**si:ch1073-13h15.3 Inactive all-trans-retinol 13,14-reductase-like, Danio rerio [A0A0R4I9J2]**

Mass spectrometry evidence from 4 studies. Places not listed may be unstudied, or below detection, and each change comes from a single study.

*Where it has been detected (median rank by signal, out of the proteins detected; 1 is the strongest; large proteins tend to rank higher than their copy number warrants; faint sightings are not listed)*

- gut [no. 200 of 480 (1 study)]
- gastrointestinal tract [no. 660 of 1700 (1 study)]
- larva [no. 2800 of 6000 (1 study)]
- embryo [no. 3400 of 7700 (1 study)]